## Pkm (Pyruvate kinase PKM), Rattus norvegicus

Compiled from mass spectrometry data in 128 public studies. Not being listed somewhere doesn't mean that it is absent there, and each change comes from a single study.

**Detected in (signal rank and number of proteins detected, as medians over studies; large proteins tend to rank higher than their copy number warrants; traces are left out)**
- NR8383 macrophages — #3 of 1300 (1 study)
- PC12 cells — #5 of 3600 (3 studies, 2 to 260)
- lateral septum — #6 of 3800 (1 study)
- C6 cells — #4 of 1100 (2 studies, 2 to 6)
- NR8383 cells — #9 of 3700 (2 studies, 3 to 15)
- medial amygdala — #11 of 4500 (1 study)
- nucleus accumbens — #13 of 5900 (2 studies, 6 to 20)
- INS-1 cells — #13 of 5000 (1 study)
- frontal cortex — #14 of 5800 (2 studies)
- skeletal muscle — #12 of 2600 (2 studies, 5 to 19)
- cerebellar white matter — #17 of 4900 (1 study)
- hippocampus — #17 of 4400 (9 studies, middle half 15 to 21)
- cerebellum molecular layer — #19 of 5100 (1 study)
- astrocytes — #13 of 2200 (2 studies, 11 to 15)
- neocortex — #16 of 3300 (1 study)
- neurointermediate lobe of pituitary — #24 of 7400 (2 studies, 24 to 25)
- trigeminal ganglion — #21 of 4800 (1 study)
- cultured neuronal cells — #25 of 6300 (1 study)
- cardiac fibroblasts — #18 of 2800 (1 study)
- spinal cord — #26 of 5500 (4 studies, 23 to 29)
- tibialis anterior muscle — #9 of 640 (1 study)
- medial prefrontal cortex — #24 of 4500 (1 study)
- right atrium — #28 of 5700 (1 study)
- cochlea — #17 of 2000 (1 study)
- left atrium — #29 of 5600 (1 study)
- retina — #10 of 520 (2 studies, 6 to 13)
- RCS cells — #26 of 3400 (1 study)
- visual cortex — #20 of 1900 (1 study)
- cardiomyocyte-neuron co-culture — #25 of 2500 (1 study)
- plantaris muscle — #17 of 1100 (1 study)
- INS-1 832/13 cells — #29 of 3200 (1 study)
- cardiomyocytes — #31 of 3500 (4 studies, 13 to 130)
- left ventricle — #39 of 5400 (1 study)
- brain — #31 of 3200 (9 studies, middle half 14 to 52)
- gastrocnemius muscle — #12 of 400 (1 study)
- bone marrow mesenchymal stromal cells — #60 of 7300 (1 study)
- right ventricle — #45 of 3200 (2 studies, 42 to 48)
- spinal dorsal horn — #36 of 1700 (1 study)
- R28 cells — #65 of 4200 (1 study)
- skin — #28 of 780 (1 study)
- muscle — #39 of 1400 (1 study)
- ovary — #51 of 2400 (1 study)
- heart left ventricle — #58 of 3000 (6 studies, 42 to 440)
- testis — #59 of 3000 (4 studies, 42 to 72)
- oligodendrocyte precursor cells — #65 of 3400 (1 study)
- heart ventricle — #53 of 2100 (1 study)
- lung — #84 of 5100 (3 studies, 77 to 110)
- cerebral cortex — #76 of 3900 (1 study)
- colon — #57 of 1800 (1 study)
- cerebrospinal fluid — #38 of 730 (2 studies, 12 to 63)
- spleen — #83 of 2600 (1 study)
- heart — #79 of 2100 (13 studies, middle half 66 to 86)
- submandibular gland — #150 of 4700 (1 study)
- prostate — #210 of 3900 (1 study)
- kidney — #260 of 4000 (6 studies, 150 to 1700)
- atrial cardiomyocytes — #330 of 4400 (1 study)
- glomerulus — #430 of 6200 (1 study)
- bronchoalveolar lavage fluid — #140 of 470 (1 study)
- INS-1E cells — #520 of 6300 (2 studies, 17 to 1000)
- urine — #330 of 1900 (1 study)
- cortical neurons — #430 of 3300 (2 studies, 53 to 820)
- periodontal ligament — #110 of 190 (1 study)
- saliva — #150 of 360 (1 study)
- kidney tubules — #620 of 5900 (1 study)
- tendon — #140 of 220 (1 study)
- ependymal cells — #360 of 1100 (1 study)
- Sertoli cells — #920 of 4400 (1 study)
- spermatids — #1300 of 4200 (1 study)
- liver microtissues — #580 of 880 (1 study)
- spermatocytes — #1300 of 4300 (1 study)
- biotube graft — #790 of 1600 (1 study)
- liver — #1300 of 3400 (9 studies, middle half 1000 to 1600)
- blood — #920 of 1400 (1 study)
- heart primordium — #2600 of 7200 (1 study)
- primitive heart tube — #2700 of 7100 (1 study)

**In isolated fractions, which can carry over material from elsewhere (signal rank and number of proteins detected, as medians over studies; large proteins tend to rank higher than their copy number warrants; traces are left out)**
- INS-1E cells, cytoplasm — #7 of 6800 (1 study)
- PC12 cells, culture medium — #6 of 1600 (2 studies, 4 to 7)
- striatum, membranes — #7 of 2400 (1 study)
- hippocampus, synaptoneurosomes — #19 of 3800 (1 study)
- frontal cortex, synaptosomes — #31 of 6700 (1 study)
- NR8383 macrophages, culture medium — #11 of 540 (1 study)
- C6 cells, culture medium — #12 of 630 (1 study)
- cultured neurons, membranes — #29 of 2300 (1 study)
- NR8383 cells, culture medium — #14 of 450 (1 study)
- cultured neuronal cells, culture medium — #43 of 2900 (1 study)
- heart, mitochondria — #36 of 790 (1 study)
- hippocampus, synaptosomes — #63 of 2100 (1 study)
- L6 myoblasts, membranes — #160 of 6200 (1 study)
- C6 cells, extracellular vesicles — #30 of 140 (1 study)
- neonatal ventricular myocytes, culture medium — #81 of 620 (1 study)
- right ventricle, mitochondria — #200 of 2500 (1 study)
- spermatids, manchette — #270 of 1700 (1 study)
- brain, synaptic vesicles — #320 of 2300 (2 studies, 230 to 420)
- INS-1E cells, membranes — #670 of 9300 (1 study)
- INS-1E cells, nucleus — #1000 of 9300 (1 study)
- NCI-H358 cells in decellularized lung scaffold, extracellular matrix extract (Homo sapiens with Rattus norvegicus) — #650 of 3000 (1 study)

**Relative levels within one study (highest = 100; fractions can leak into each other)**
- skeletal muscle 100, brain 20, heart 16, testis 6, down to liver 1
- skeletal muscle 100, testis 9, lung 6, kidney 5
- brain 100, testis 29, kidney 13, liver 3
- fractions of INS-1E cells: cytoplasm 100, whole 24, membranes 1, nucleus 1

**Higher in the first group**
- rat PC12 cells (total cell lysate) | ATG5 knockout vs wild type | 1.5× (n=3)

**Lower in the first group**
- colonic epithelial cells isolated from male Wistar Munich rats | bile acid diet (1% w/w, 10 days) vs control diet | 1.4× (n=5)

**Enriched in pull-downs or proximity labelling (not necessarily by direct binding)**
- streptavidin pull-downs from adult rat cardiomyocytes expressing Cavβ2b-V5-APEX2, treated with biotin-phenol | biotinylated (+H2O2) vs non-activated (-H2O2) Cavβ2b-APEX2 pull-down | 10× (n=3)
- anti-HA pull-downs from rat INS-1E cells | Tent5a wild-type pull-down vs uninduced control pull-down | 11× (n=4)
- anti-HA pull-downs from rat INS-1E cells | catalytically inactive Tent5a M1 pull-down vs uninduced control pull-down | 12× (n=4)

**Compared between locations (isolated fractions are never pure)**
- Rattus norvegicus brain | synaptic vesicle fraction vs synaptosome fraction | 9.2× lower (n=3)
- Rattus norvegicus | brain vs liver | 32× higher (n=3)
- Rattus norvegicus | C6 glioma cells vs astrocytes | 1.6× higher (n=11)
- Rattus norvegicus | cardiac fibroblasts vs cardiomyocytes | 1.5× lower (n=3)
- Rattus norvegicus INS-1E cells | cytoplasm vs total lysate | 3.2× higher (n=3)
- Rattus norvegicus INS-1E cells | membrane fraction vs total lysate | 33× lower (n=3)
- Rattus norvegicus INS-1E cells | nucleus vs total lysate | 33× lower (n=3)
- Rattus norvegicus | kidney vs liver | 4.3× higher (n=3)
- Rattus norvegicus | liver vs brain | 70× lower (n=8, technical repeats)
- Rattus norvegicus | skeletal muscle vs liver, both fresh frozen | 140× higher (n=4)
- Rattus norvegicus | skeletal muscle vs heart | 7.4× higher (n=8, technical repeats)
- Rattus norvegicus | leg muscle vs kidney | 20× higher (n=4)
- Rattus norvegicus | testis vs liver, both fresh frozen | 19× higher (n=4)
- Rattus norvegicus | testis vs kidney | 1.8× higher (n=4)
- Rattus norvegicus | testis vs liver | 10× higher (n=3)